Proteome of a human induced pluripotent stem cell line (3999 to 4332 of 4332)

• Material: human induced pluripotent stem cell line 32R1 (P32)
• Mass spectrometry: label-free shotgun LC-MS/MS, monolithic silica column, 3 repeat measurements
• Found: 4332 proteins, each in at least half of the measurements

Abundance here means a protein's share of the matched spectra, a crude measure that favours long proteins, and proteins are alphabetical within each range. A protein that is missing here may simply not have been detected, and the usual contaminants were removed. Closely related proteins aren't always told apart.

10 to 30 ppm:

• ABT1
• ACBD6
• ACOT1
• ACTR5
• ADI1
• AGPAT4
• AKT3
• ALG11
• ANKHD1
• ANKLE2
• ANTXR1
• AP3S2
• APOL2
• ARL14EP
• ATAD2
• ATG5
• ATG7
• ATP11A
• ATP2B4
• ATRN
• AUH
• B4GALT4
• BCAR1
• BCL2L13
• BCOR
• BCS1L
• BICD1
• BIN1
• BIRC5
• BNIP1
• BPNT1
• BRD8
• BRD9
• C11orf98
• C1GALT1
• CAAP1
• CACHD1
• CACNA2D1
• CAMK1
• CAMSAP3
• CAP2
• CBFB
• CBX2
• CCDC59
• CCDC66
• CCNB2
• CD63
• CD99
• CDC20
• CDH2
• CDK5
• CDR2
• CEMIP2
• CFAP36
• CHML
• CHMP2B
• CHN1
• CKS1B
• CLIP1
• CLYBL
• CMBL
• CNKSR1
• CNNM3
• CNTRL
• COA6
• COX11
• COX7A2L
• CROCC
• CTNNAL1
• CYBC1
• CYFIP2
• DCLK2
• DCTD
• DDX11
• DEGS1
• DHX33
• DMD
• DNAAF10
• DNAH8
• DNAJB5
• DOCK11
• DOCK6
• DSN1
• DUSP23
• DYM
• DYNC2H1
• DZIP3
• EDRF1
• EHD4
• EMC3
• EPG5
• EPN2
• ERCC2
• ESRP2
• ESYT3
• FADS3
• FAM124A
• FAM210A
• FBXL20
• FLVCR1
• FNBP1
• FNDC3A
• FUCA1
• FUCA2
• GALE
• GARRE1
• GATD1
• GCAT
• GDAP1
• GGT7
• GLE1
• GNAI1
• GNL3L
• GNPTAB
• GOLPH3L
• GPC3
• GPRASP2
• HAUS2
• HAUS8
• HEATR3
• HELZ2
• HERC2
• HOOK2
• HSD11B2
• IDH3G
• IFT74
• IGBP1
• ING1
• INTS11
• INTS12
• IRF2BP1
• IRX2
• ISY1
• ITGB2
• KATNA1
• KATNB1
• KHDRBS3
• KIDINS220
• KIFAP3
• LAMA1
• LAMTOR4
• LARP7
• LENG8
• LIPA
• LMCD1
• LRRC57
• MALT1
• MANBAL
• MAP2K6
• MAP7D3
• MAPK6
• MAPKAPK2
• MARK3
• MAZ
• ME1
• MEAF6
• MED11
• MED27
• MIA2
• MID1
• MID1IP1
• MIS18BP1
• MPP2
• MRPL30
• MRPL54
• MRPL55
• MRPS11
• MRPS12
• MT-ND5
• MTMR2
• MTR
• MYD88
• MYO19
• MYO1D
• NAA40
• NCBP3
• NCK1
• NCKAP5
• NCOR2
• NCS1
• NEDD1
• NEK4
• NFKB2
• NOM1
• NR2F6
• NUB1
• NUDT4
• NUSAP1
• ODR4
• OIP5
• OLFM2
• OS9
• OTUD7B
• PARD6B
• PCBD1
• PCOLCE
• PCYT2
• PDE6D
• PDLIM4
• PDZD8
• PEX13
• PHKA2
• PHLPP1
• PIAS4
• PKP3
• PLCH1
• POLE2
• POLR3G
• PON2
• PPP2R5A
• PPP2R5C
• PRDM14
• PRKD2
• PRRC2B
• PTDSS2
• PTP4A2
• PYGM
• RAB23
• RAB35
• RAB38
• RAB3D
• RABGGTA
• RABGGTB
• RAD51
• RAF1
• RALBP1
• RB1CC1
• RBL1
• RBM33
• RBM47
• RBM6
• RBMS1
• RERE
• RFT1
• RIPK1
• RMDN3
• RNF220
• RNF31
• RPAP2
• RSRC1
• RTF2
• RTTN
• RUFY3
• SAAL1
• SACS
• SAMD9
• SC5D
• SDF2
• SDHC
• SELENOO
• SEMA6A
• SENP6
• SETD2
• SHANK1
• SHOC2
• SLC12A5
• SLC25A15
• SLC38A1
• SLC39A10
• SLC39A14
• SLC7A1
• SLC7A8
• SMARCAL1
• SMG6
• SMG8
• SNF8
• SNX15
• SP1
• SPDL1
• SPECC1L
• SS18
• STK11IP
• STX4
• SUZ12
• SYNGR2
• TAF1
• TAF6
• TAF8
• TBC1D4
• TBL1Y
• TCEAL8
• TDP2
• TGS1
• TIMM10
• TIMM21
• TIMMDC1
• TIMP1
• TMEM167A
• TMEM41B
• TNFRSF10B
• TOLLIP
• TOR1A
• TP53RK
• TRABD
• TRAF2
• TRAFD1
• TRIP11
• TRMT61A
• TSC22D2
• TSPAN6
• TSPO
• TSR2
• TWF1
• UBE2H
• UBL4A
• UBR1
• UBR2
• UHRF2
• UIMC1
• UNC13B
• UNK
• UQCC1
• USP16
• USP22
• USP25
• USP36
• VAV2
• VCPIP1
• VPS8
• WBP4
• WDR7
• WFS1
• XPR1
• YPEL5
• ZC3H13
• ZC3H7A
• ZC3H7B
• ZFAND6
• ZNF589
• ZNF598
• ZNF644
• ZNF706
• ZNF787
• ZNRD2